**Labeo rohita ATP synthase subunit alpha (ROHU_004846)**

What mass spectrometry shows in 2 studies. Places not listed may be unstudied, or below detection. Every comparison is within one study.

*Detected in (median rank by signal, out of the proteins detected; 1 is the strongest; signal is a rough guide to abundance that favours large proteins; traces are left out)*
- kidney	no. 10 of 820 (1 study)
- kidney (Labeo rohita with Edwardsiella tarda)	no. 11 of 660 (1 study)
- intestine	no. 43 of 2000 (1 study)